# Oryza sativa GATB Glutamyl-tRNA(Gln) amidotransferase subunit B, chloroplastic/mitochondrial

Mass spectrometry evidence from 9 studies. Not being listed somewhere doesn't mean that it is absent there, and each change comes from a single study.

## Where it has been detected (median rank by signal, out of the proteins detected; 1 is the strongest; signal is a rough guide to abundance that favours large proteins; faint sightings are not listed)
* leaf — no. 530 of 6200 (7 studies, 190 to 5100)
* leaf (Oryza sativa with Magnaporthe oryzae) — no. 750 of 2300 (1 study)
* shoot — no. 1100 of 4300 (1 study)
* seedling — no. 1300 of 4200 (1 study)
* shoot (Oryza sativa with Rhizoctonia solani) — no. 1600 of 4300 (1 study)